# Phosphoproteome of human U251 glioblastoma cells after high-dose leucettine 41 (rows 1–250 of 752)

U251 glioblastoma cells were exposed to 10 µM leucettine 41 for 72 h and compared with untreated cells. Leucettine 41 inhibits DYRK1A, a proline-directed kinase that phosphorylates cell-cycle regulators, and also inhibits closely related kinases including the CLKs. Phosphopeptides were enriched from whole-cell digests and quantified by label-free mass spectrometry.

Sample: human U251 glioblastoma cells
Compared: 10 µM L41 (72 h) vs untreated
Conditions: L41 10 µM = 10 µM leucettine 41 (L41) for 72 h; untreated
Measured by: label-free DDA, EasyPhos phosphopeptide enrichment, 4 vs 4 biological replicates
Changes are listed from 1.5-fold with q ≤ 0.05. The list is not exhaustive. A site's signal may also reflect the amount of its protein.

Of 11835 phosphorylation sites compared, 309 were higher and 443 lower in “L41 10 µM” than in “untreated”.

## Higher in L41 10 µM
MAP7D1 S88 (MAP7 domain-containing protein 1) [Q3KQU3]: 32×, q=0.003; VCAN T2115 (Versican core protein) [P13611]: 21×, q=0.006; SQSTM1 S366 (Sequestosome-1) [Q13501]: 6.6×, q=0.0006; CLK1 S140 (Dual specificity protein kinase CLK1) [P49759]: 6.2×, q=0.006; DLX6 S130 (Homeobox protein DLX-6) [P56179]: 5.7×, q=0.02; TBX2 S342 (T-box transcription factor TBX2) [Q13207]: 5.7×, q=0.04; CLK1 T138 (Dual specificity protein kinase CLK1) [P49759]: 5.5×, q=0.03; TBX2 S653 and/or S657 (T-box transcription factor TBX2) [Q13207]: 5.5×, q=0.003.
MAP2 S285 (Microtubule-associated protein 2) [P11137]: 5.4×, q=0.03; DLX6 S127 (Homeobox protein DLX-6) [P56179]: 5.2×, q=0.04; CRYAB S19 (Alpha-crystallin B chain) [E9PR44]: 5.1×, q=0.001; CLK4 S136 (Dual specificity protein kinase CLK4) [Q9HAZ1]: 5.1×, q=0.05; CDKN1B S178 (Cyclin-dependent kinase inhibitor 1B) [P46527]: 5.1×, q=0.005; MEF2C S222 (Myocyte-specific enhancer factor 2C) [Q06413]: 4.8×, q=0.0004; BCKDHA S347 (2-oxoisovalerate dehydrogenase subunit alpha, mitochondrial) [P12694]: 4.7×, q=0.01; STAU2 T488 (Double-stranded RNA-binding protein Staufen homolog 2) [Q9NUL3]: 4.3×, q=0.01.
STAU2 S492 (Double-stranded RNA-binding protein Staufen homolog 2) [Q9NUL3]: 4.3×, q=0.01; MEF2C S240 (Myocyte-specific enhancer factor 2C) [Q06413]: 4.2×, q=0.004; RETREG2 S344 (Reticulophagy regulator 2) [Q8NC44]: 4.1×, q=0.02; BCKDHA S337 (2-oxoisovalerate dehydrogenase subunit alpha, mitochondrial) [P12694]: 4.1×, q=0.01; STIM1 S667 (Stromal interaction molecule 1) [Q13586]: 3.9×, q=0.04; TRA2B S14 (Transformer-2 protein homolog beta) [P62995]: 3.8×, q=0.03; ZEB2 S1122 (Zinc finger E-box-binding homeobox 2) [O60315]: 3.7×, q=0.04; NOP56 S520 (Nucleolar protein 56) [O00567]: 3.6×, q=0.001.
MAP4 T582 (Microtubule-associated protein 4) [P27816]: 3.3×, q=0.03; LPIN1 S449 (Phosphatidate phosphatase LPIN1) [Q14693]: 3.3×, q=0.008; ERBIN S642 (Erbin) [Q96RT1]: 3.2×, q=0.003; SMARCC2 S810 (SWI/SNF complex subunit SMARCC2) [Q8TAQ2]: 3.2×, q=0.004; LRCH4 S21 (Leucine-rich repeat and calponin homology domain-containing protein 4) [O75427]: 3.1×, q=0.05; DOCK10 S1318 (Dedicator of cytokinesis protein 10) [Q96BY6]: 3.1×, q=0.003; STEAP3 S19 (Metalloreductase STEAP3) [Q658P3]: 3.1×, q=0.01; STX7 S205 (Syntaxin-7) [O15400]: 3.1×, q=0.001.
LMNA S404 (Prelamin-A/C) [P02545]: 3.1×, q=0.004; GPRC5B S354 (G-protein coupled receptor family C group 5 member B) [Q9NZH0]: 3×, q=0.006; TBX2 S360 (T-box transcription factor TBX2) [Q13207]: 3×, q=0.02; DOCK10 S1322 (Dedicator of cytokinesis protein 10) [Q96BY6]: 3×, q=0.004; SAFB S383 (Scaffold attachment factor B1) [Q15424]: 2.9×, q=0.04; APPL1 S401 (DCC-interacting protein 13-alpha) [Q9UKG1]: 2.8×, q=0.02; DOCK10 T1323 (Dedicator of cytokinesis protein 10) [Q96BY6]: 2.8×, q=0.01; TOM1 S359 (Target of Myb1 membrane trafficking protein) [O60784]: 2.7×, q=0.004.
SNRNP70 S410 (U1 small nuclear ribonucleoprotein 70 kDa) [P08621]: 2.7×, q=0.008; PLPP1 S264 (Phospholipid phosphatase 1) [O14494]: 2.6×, q=0.03; UBE4B T27 (Ubiquitin conjugation factor E4 B) [O95155]: 2.6×, q=0.05; H1-10 S31 (Histone H1.10) [Q92522]: 2.6×, q=0.01; GPRC5B S362 (G-protein coupled receptor family C group 5 member B) [Q9NZH0]: 2.6×, q=0.005; STXBP5 S723 (Syntaxin-binding protein 5) [Q5T5C0]: 2.5×, q=0.01; RETREG2 S347 (Reticulophagy regulator 2) [Q8NC44]: 2.5×, q=0.04; ERF S131 (ETS domain-containing transcription factor ERF) [P50548]: 2.5×, q=0.02.
APC S2535 (Adenomatous polyposis coli protein) [P25054]: 2.5×, q=0.02; ARHGDIA S47 (Rho GDP-dissociation inhibitor 1) [P52565]: 2.4×, q=0.04; LZTS2 S105 (Leucine zipper putative tumor suppressor 2) [Q9BRK4]: 2.4×, q=0.02; SMAD1 S465 (Mothers against decapentaplegic homolog 1) [Q15797]: 2.4×, q=0.006; ATAT1 S315 (Alpha-tubulin N-acetyltransferase 1) [Q5SQI0]: 2.4×, q=0.01; FTO S260 (Alpha-ketoglutarate-dependent dioxygenase FTO) [Q9C0B1]: 2.4×, q=0.04; C1orf198 S175 (Uncharacterized protein C1orf198) [Q9H425]: 2.4×, q=0.02; ITGB4 S1454 (Integrin beta-4) [P16144]: 2.4×, q=0.02.
PROX1 S199 (Prospero homeobox protein 1) [Q92786]: 2.4×, q=0.05; CADM1 T422 (Cell adhesion molecule 1) [Q9BY67]: 2.4×, q=0.008; SMAD1 S463 (Mothers against decapentaplegic homolog 1) [Q15797]: 2.4×, q=0.009; LZTS2 S102 (Leucine zipper putative tumor suppressor 2) [Q9BRK4]: 2.3×, q=0.01; BCL9 S104 (B-cell CLL/lymphoma 9 protein) [O00512]: 2.3×, q=0.01; FANCD2 S1412 (Fanconi anemia group D2 protein) [Q9BXW9]: 2.3×, q=0.03; HECTD1 S1517 (E3 ubiquitin-protein ligase HECTD1) [Q9ULT8]: 2.3×, q=0.04; PDS5B S1176 (Sister chromatid cohesion protein PDS5 homolog B) [Q9NTI5]: 2.3×, q=0.02.
MKI67 S713 (Proliferation marker protein Ki-67) [P46013]: 2.3×, q=0.04; LIMCH1 S973 (LIM and calponin homology domains-containing protein 1) [Q9UPQ0]: 2.3×, q=0.006; FANCD2 S592 (Fanconi anemia group D2 protein) [Q9BXW9]: 2.3×, q=0.007; CAPS S126 (Calcyphosin) [Q13938]: 2.2×, q=0.004; MCM7 S500 (DNA replication licensing factor MCM7) [P33993]: 2.2×, q=0.006; SUGP2 S887 (SURP and G-patch domain-containing protein 2) [Q8IX01]: 2.2×, q=0.009; KLF13 S162 (Krueppel-like factor 13) [Q9Y2Y9]: 2.2×, q=0.01; CTNNA2 S640 (Catenin alpha-2) [P26232]: 2.2×, q=0.006.
LMNA S616 (Prelamin-A/C) [P02545]: 2.2×, q=0.03; SP1 S2 (Transcription factor Sp1) [P08047]: 2.2×, q=0.04; RETREG3 S320 (Reticulophagy regulator 3) [Q86VR2]: 2.2×, q=0.007; TACR1 S347 (Substance-P receptor) [P25103]: 2.1×, q=0.03; RFX5 S185 (DNA-binding protein RFX5) [P48382]: 2.1×, q=0.006; LPIN1 S252 (Phosphatidate phosphatase LPIN1) [Q14693]: 2.1×, q=0.03; TRIM28 S26 (Transcription intermediary factor 1-beta) [Q13263]: 2.1×, q=0.05; CDCA3 S68 (Cell division cycle-associated protein 3) [Q99618]: 2.1×, q=0.02.
SOX13 S310 (Transcription factor SOX-13) [Q9UN79]: 2.1×, q=0.005; GFAP S13 (Glial fibrillary acidic protein) [P14136]: 2.1×, q=0.01; PHF2 T479 (Lysine-specific demethylase PHF2) [O75151]: 2.1×, q=0.03; PDHA1 S300 (Pyruvate dehydrogenase E1 component subunit alpha, somatic form, mitochondrial) [P08559]: 2.1×, q=0.02; PABIR2 S50 (PABIR family member 2) [Q7Z309]: 2.1×, q=0.005; APC S780 (Adenomatous polyposis coli protein) [P25054]: 2×, q=0.008; CGGBP1 S164 (CGG triplet repeat-binding protein 1) [Q9UFW8]: 2×, q=0.04; HECTD1 S1533 (E3 ubiquitin-protein ligase HECTD1) [Q9ULT8]: 2×, q=0.009.
MAP2K2 S23 (Dual specificity mitogen-activated protein kinase kinase 2) [P36507]: 2×, q=0.02; FANCD2 S1435 (Fanconi anemia group D2 protein) [Q9BXW9]: 2×, q=0.02; CDKN1A S130 (Cyclin-dependent kinase inhibitor 1) [P38936]: 2×, q=0.02; POU3F2 S341 (POU domain, class 3, transcription factor 2) [P20265]: 2×, q=0.004; AHNAK S5735 (Neuroblast differentiation-associated protein AHNAK) [Q09666]: 2×, q=0.01; RNF11 S14 (RING finger protein 11) [Q9Y3C5]: 2×, q=0.02; ATAD2 S327 (ATPase family AAA domain-containing protein 2) [Q6PL18]: 2×, q=0.02; PDS5B S1182 (Sister chromatid cohesion protein PDS5 homolog B) [Q9NTI5]: 2×, q=0.02.
NPY1R S368 (Neuropeptide Y receptor type 1) [P25929]: 2×, q=0.009; SASH1 S510 (SAM and SH3 domain-containing protein 1) [O94885]: 2×, q=0.02; TRIM28 S473 (Transcription intermediary factor 1-beta) [Q13263]: 2×, q=0.004; CTNND1 T177 (Catenin delta-1) [O60716]: 2×, q=0.03; ESCO2 S75 (N-acetyltransferase ESCO2) [Q56NI9]: 2×, q=0.007; SLC17A5 S16 (Sialin) [Q9NRA2]: 2×, q=0.05; PLEKHG2 T445 and/or S450 (Pleckstrin homology domain-containing family G member 2) [Q9H7P9]: 2×, q=0.01; MYO18A S72 (Unconventional myosin-XVIIIa) [Q92614]: 2×, q=0.02.
SPAG9 S815 (C-Jun-amino-terminal kinase-interacting protein 4) [O60271]: 2×, q=0.009; STARD3NL S39 (STARD3 N-terminal-like protein) [O95772]: 2×, q=0.04; AHNAK S5577 (Neuroblast differentiation-associated protein AHNAK) [Q09666]: 2×, q=0.02; MCC S120 (Colorectal mutant cancer protein) [P23508]: 1.9×, q=0.04; MAP1B S544 (Microtubule-associated protein 1B) [P46821]: 1.9×, q=0.04; LIMCH1 S750 (LIM and calponin homology domains-containing protein 1) [Q9UPQ0]: 1.9×, q=0.006; ARHGAP21 S881 (Rho GTPase-activating protein 21) [Q5T5U3]: 1.9×, q=0.05; ZEB2 S61 (Zinc finger E-box-binding homeobox 2) [O60315]: 1.9×, q=0.05.
SRSF4/SRSF5/SRSF6 S113 (Serine/arginine-rich splicing factor 4) [Q08170]: 1.9×, q=0.01; HECTD1 S1571 (E3 ubiquitin-protein ligase HECTD1) [Q9ULT8]: 1.9×, q=0.006; STIM1 S608 (Stromal interaction molecule 1) [Q13586]: 1.9×, q=0.01; SYNM T1094 (Synemin) [O15061]: 1.9×, q=0.01; AIF1L S134 (Allograft inflammatory factor 1-like) [Q9BQI0]: 1.9×, q=0.005; ARHGAP35 S1134 (Rho GTPase-activating protein 35) [Q9NRY4]: 1.9×, q=0.01; ERBIN S872 (Erbin) [Q96RT1]: 1.9×, q=0.01; MAP2 S1679 (Microtubule-associated protein 2) [P11137]: 1.9×, q=0.02.
SF1 S80 (Splicing factor 1) [Q15637]: 1.9×, q=0.04; MAPT S717 (Microtubule-associated protein) [P10636]: 1.9×, q=0.03; MAPT S713 (Microtubule-associated protein) [P10636]: 1.9×, q=0.03; HIRIP3 S142 and/or S143 (HIRA-interacting protein 3) [Q9BW71]: 1.9×, q=0.03; ZC2HC1A T244 (Zinc finger C2HC domain-containing protein 1A) [Q96GY0]: 1.9×, q=0.02.

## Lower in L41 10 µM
DNAJC5 T11 (DnaJ homolog subfamily C member 5) [Q9H3Z4]: 39×, q=0.01; SPP1 S219 (Osteopontin) [P10451]: 14×, q=0.003; NIBAN2 S646 (Protein Niban 2) [Q96TA1]: 13×, q=0.02; GOLM2 S332 (Protein GOLM2) [Q6P4E1]: 12×, q=0.003; GOLM2 S328 (Protein GOLM2) [Q6P4E1]: 12×, q=0.005; VPS51 S10 (Vacuolar protein sorting-associated protein 51 homolog) [Q9UID3]: 9.8×, q=0.004; MIA3 S407 (Transport and Golgi organization protein 1 homolog) [Q5JRA6]: 9.8×, q=0.009; SPP1 S224 (Osteopontin) [P10451]: 8.5×, q=0.003; UBE2J1 S266 (Ubiquitin-conjugating enzyme E2 J1) [Q9Y385]: 7.8×, q=0.008; MET S990 (Hepatocyte growth factor receptor) [P08581]: 7.6×, q=0.01; GOLM2 S366 (Protein GOLM2) [Q6P4E1]: 7.2×, q=0.02.
GOLM2 S233 (Protein GOLM2) [Q6P4E1]: 6.9×, q=0.003; SPP1 S275 and/or S280 (Osteopontin) [P10451]: 6.6×, q=0.003; TJP2 S398 (Tight junction protein 2) [Q9UDY2]: 6.6×, q=0.01; GJA1 S365 (Gap junction alpha-1 protein) [P17302]: 6.5×, q=0.004; GJA1 S364 (Gap junction alpha-1 protein) [P17302]: 6.5×, q=0.004; PHLDB2 S489 (Pleckstrin homology-like domain family B member 2) [Q86SQ0]: 6.2×, q=0.02; SPP1 S234 (Osteopontin) [P10451]: 6.2×, q=0.006; ELAC2 S212 (Zinc phosphodiesterase ELAC protein 2) [Q9BQ52]: 6.1×, q=0.006; TGOLN2 S224 (Trans-Golgi network integral membrane protein 2) [O43493]: 6.1×, q=0.004; FAM117A S213 (Protein FAM117A) [Q9C073]: 5.8×, q=0.006; SQSTM1 T269 (Sequestosome-1) [Q13501]: 5.7×, q=0.002.
IGFBP5 S116 (Insulin-like growth factor-binding protein 5) [P24593]: 5.6×, q=0.003; TGOLN2 S314 (Trans-Golgi network integral membrane protein 2) [O43493]: 5.6×, q=0.002; B4GALT1 S74 (Beta-1,4-galactosyltransferase 1) [P15291]: 5.6×, q=0.04; SPP1 S270 (Osteopontin) [P10451]: 5.4×, q=0.003; STEAP3 S17 (Metalloreductase STEAP3) [Q658P3]: 5.4×, q=0.01; ITGA5 S127 (Integrin alpha-5) [P08648]: 5.4×, q=0.009; ESYT2 S755 (Extended synaptotagmin-2) [A0FGR8]: 5.3×, q=0.04; GOLIM4 S538 (Golgi integral membrane protein 4) [O00461]: 5.2×, q=0.02; GOLM2 S374 (Protein GOLM2) [Q6P4E1]: 5.1×, q=0.006; STEAP3 S20 (Metalloreductase STEAP3) [Q658P3]: 5×, q=0.01; ERGIC3 S116 (Endoplasmic reticulum-Golgi intermediate compartment protein 3) [Q9Y282]: 4.8×, q=0.003.
PBXIP1 S469 (Pre-B-cell leukemia transcription factor-interacting protein 1) [Q96AQ6]: 4.7×, q=0.02; ARHGAP29 S949 (Rho GTPase-activating protein 29) [Q52LW3]: 4.6×, q=0.01; SPP1 S263 (Osteopontin) [P10451]: 4.6×, q=0.005; CALU S44 (Calumenin) [O43852]: 4.3×, q=0.03; PBXIP1 S551 (Pre-B-cell leukemia transcription factor-interacting protein 1) [Q96AQ6]: 4.3×, q=0.05; CTPS1 S571 (CTP synthase 1) [P17812]: 4.3×, q=0.02; SLC38A10 S997 (Solute carrier family 38 member 10) [Q9HBR0]: 4.2×, q=0.01; PRICKLE1 S624 (Prickle-like protein 1) [Q96MT3]: 4.1×, q=0.004; NHSL3 S862 (NHS-like protein 3) [Q9P206]: 4×, q=0.03; AKAP11 S422 (A-kinase anchor protein 11) [Q9UKA4]: 3.9×, q=0.01; MAP1B S91 (Microtubule-associated protein 1B) [P46821]: 3.8×, q=0.002.
HSP90B1 S306 (Endoplasmin) [P14625]: 3.8×, q=0.03; EML4 T899 (Echinoderm microtubule-associated protein-like 4) [Q9HC35]: 3.8×, q=0.008; MET S1000 (Hepatocyte growth factor receptor) [P08581]: 3.7×, q=0.006; MAP1B S1144 (Microtubule-associated protein 1B) [P46821]: 3.6×, q=0.002; RETREG3 T310 (Reticulophagy regulator 3) [Q86VR2]: 3.6×, q=0.03; NDRG1 T346 (Protein NDRG1) [Q92597]: 3.5×, q=0.03; FAM117B S10 (Protein FAM117B) [Q6P1L5]: 3.5×, q=0.02; PRKAR1A S77 (cAMP-dependent protein kinase type I-alpha regulatory subunit) [P10644]: 3.5×, q=0.01; TMEM132A S529 (Transmembrane protein 132A) [Q24JP5]: 3.5×, q=0.03; MET S997 (Hepatocyte growth factor receptor) [P08581]: 3.5×, q=0.02; AFAP1 S342 and/or S343 (Actin filament-associated protein 1) [Q8N556]: 3.4×, q=0.04.
AATF S320 and/or S321 (Protein AATF) [Q9NY61]: 3.4×, q=0.02; LARP1 T785 (La-related protein 1) [Q6PKG0]: 3.4×, q=0.04; TBC1D4 S588 (TBC1 domain family member 4) [O60343]: 3.3×, q=0.008; RRN3 S170 and/or S172 (RNA polymerase I-specific transcription initiation factor RRN3) [Q9NYV6]: 3.3×, q=0.007; PTDSS2 S16 (Phosphatidylserine synthase 2) [Q9BVG9]: 3.3×, q=0.01; SIPA1L1 S1181 (Signal-induced proliferation-associated 1-like protein 1) [O43166]: 3.3×, q=0.009; USP20 S373 and/or T377 (Ubiquitin carboxyl-terminal hydrolase 20) [Q9Y2K6]: 3.3×, q=0.02; DST S2491 (Dystonin) [Q03001]: 3.3×, q=0.01; ATG13 S361 (Autophagy-related protein 13) [O75143]: 3.2×, q=0.05; EML4 T897 (Echinoderm microtubule-associated protein-like 4) [Q9HC35]: 3.2×, q=0.01; CLIP2 S207 (CAP-Gly domain-containing linker protein 2) [Q9UDT6]: 3.2×, q=0.02.
PHLDB2 T404 (Pleckstrin homology-like domain family B member 2) [Q86SQ0]: 3.2×, q=0.01; LARP1 T788 (La-related protein 1) [Q6PKG0]: 3.1×, q=0.04; SYNPO T783 (Synaptopodin) [Q8N3V7]: 3.1×, q=0.05; SYNPO S779 (Synaptopodin) [Q8N3V7]: 3.1×, q=0.04; QSOX2 S578 (Sulfhydryl oxidase 2) [Q6ZRP7]: 3.1×, q=0.02; FKBP15 S336 (Peptidyl-prolyl cis-trans isomerase) [A0A0A0MT60]: 3.1×, q=0.01; ARHGAP29 S499 (Rho GTPase-activating protein 29) [Q52LW3]: 3.1×, q=0.01; EIF2S2 S105 (Eukaryotic translation initiation factor 2 subunit 2) [P20042]: 3.1×, q=0.008; NAV3 S1189 (Neuron navigator 3) [Q8IVL0]: 3.1×, q=0.03; NAV3 S1186 (Neuron navigator 3) [Q8IVL0]: 3.1×, q=0.02; PABIR1 S189 (PPP2R1A-PPP2R2A-interacting phosphatase regulator 1) [Q96E09]: 3×, q=0.01.
KANK2 T14 (KN motif and ankyrin repeat domain-containing protein 2) [Q63ZY3]: 3×, q=0.01; ARHGAP29 S98 (Rho GTPase-activating protein 29) [Q52LW3]: 3×, q=0.03; SORBS2 S166 (Sorbin and SH3 domain-containing protein 2) [O94875]: 3×, q=0.05; NRBP1 T433 (Nuclear receptor-binding protein) [Q9UHY1]: 3×, q=0.01; FILIP1L S1049 (Filamin A-interacting protein 1-like) [Q4L180]: 3×, q=0.01; USP20 S394 (Ubiquitin carboxyl-terminal hydrolase 20) [Q9Y2K6]: 2.9×, q=0.01; IGF2R S2479 (Cation-independent mannose-6-phosphate receptor) [P11717]: 2.9×, q=0.04; ARHGAP29 S519 (Rho GTPase-activating protein 29) [Q52LW3]: 2.9×, q=0.006; RHBDF2 S113 (Inactive rhomboid protein 2) [Q6PJF5]: 2.9×, q=0.01; ANKRD17 S2059 (Ankyrin repeat domain-containing protein 17) [O75179]: 2.9×, q=0.008; IRS1 T446 and/or T453 (Insulin receptor substrate 1) [P35568]: 2.9×, q=0.02.
PPP6R1 S530 (Serine/threonine-protein phosphatase 6 regulatory subunit 1) [Q9UPN7]: 2.8×, q=0.04; ARHGAP29 S930 (Rho GTPase-activating protein 29) [Q52LW3]: 2.8×, q=0.006; TNC S72 (Tenascin) [P24821]: 2.8×, q=0.006; IBTK S1045 (Inhibitor of Bruton tyrosine kinase) [Q9P2D0]: 2.8×, q=0.01; CA9 S102 (Carbonic anhydrase 9) [Q16790]: 2.8×, q=0.007; ACACA S23 (Acetyl-CoA carboxylase 1) [Q13085]: 2.8×, q=0.02; EFNB2 S260 (Ephrin-B2) [P52799]: 2.8×, q=0.003; SORBS2 S298 (Sorbin and SH3 domain-containing protein 2) [O94875]: 2.7×, q=0.02; ARHGAP29 S1029 (Rho GTPase-activating protein 29) [Q52LW3]: 2.7×, q=0.007; AKAP12 S381 (A-kinase anchor protein 12) [Q02952]: 2.7×, q=0.002; ATG9A S656 (Autophagy-related protein 9A) [Q7Z3C6]: 2.7×, q=0.01.
NIBAN2 S624 (Protein Niban 2) [Q96TA1]: 2.7×, q=0.04; RANBP10 S361 (Ran-binding protein 10) [A0A0D9SEU5]: 2.7×, q=0.04; NES S746 (Nestin) [P48681]: 2.7×, q=0.02; TNS3 S379 (Tensin-3) [Q68CZ2]: 2.7×, q=0.02; ZFAND5 S48 (AN1-type zinc finger protein 5) [O76080]: 2.6×, q=0.006; GRIPAP1 S688 (GRIP1-associated protein 1) [Q4V328]: 2.6×, q=0.02; NES S1175 (Nestin) [P48681]: 2.6×, q=0.05; RRAS2 S186 (Ras-related protein R-Ras2) [P62070]: 2.6×, q=0.02; NHSL3 S858 (NHS-like protein 3) [Q9P206]: 2.6×, q=0.02; ARHGEF2 S886 (Rho guanine nucleotide exchange factor 2) [Q92974]: 2.6×, q=0.008; DNAJA2 S394 and/or S395 (DnaJ homolog subfamily A member 2) [O60884]: 2.6×, q=0.02.
VCAN S1351 (Versican core protein) [P13611]: 2.6×, q=0.006; TNS3 S776 (Tensin-3) [Q68CZ2]: 2.6×, q=0.02; YTHDC2 S1223 (3'-5' RNA helicase YTHDC2) [Q9H6S0]: 2.5×, q=0.04; DST S2215 (Dystonin) [Q03001]: 2.5×, q=0.02; CCDC86 S110 (Coiled-coil domain-containing protein 86) [Q9H6F5]: 2.5×, q=0.03; METTL3 S50 (N(6)-adenosine-methyltransferase catalytic subunit METTL3) [Q86U44]: 2.5×, q=0.003; RRP1B S458 (Ribosomal RNA processing protein 1 homolog B) [Q14684]: 2.5×, q=0.04; TBC1D4 S341 (TBC1 domain family member 4) [O60343]: 2.5×, q=0.03; FCHO2 S488 (F-BAR domain only protein 2) [Q0JRZ9]: 2.5×, q=0.006; DDX21 S168 (Nucleolar RNA helicase 2) [Q9NR30]: 2.5×, q=0.01; DTD1 S205 (D-aminoacyl-tRNA deacylase 1) [Q8TEA8]: 2.5×, q=0.05.
EIF4ENIF1 S670 (Eukaryotic translation initiation factor 4E transporter) [Q9NRA8]: 2.5×, q=0.004; ABCC3 S281 (ATP-binding cassette sub-family C member 3) [O15438]: 2.5×, q=0.005; APBB2 S409 (Amyloid beta precursor protein binding family B member 2) [Q92870]: 2.5×, q=0.008; ARHGAP29 S913 (Rho GTPase-activating protein 29) [Q52LW3]: 2.5×, q=0.006.

Rising sites include CLK1 T138 and S140 and CLK4 S136, along with sites on the transcription factors DLX6, TBX2 and MEF2C. Many falling sites lie on secreted or Golgi-resident proteins, including several osteopontin sites, four GOLM2 sites and two TGOLN2 sites. At this concentration, off-target inhibition of related kinases probably contributes, and changes in protein abundance are not separated from changes in phosphorylation.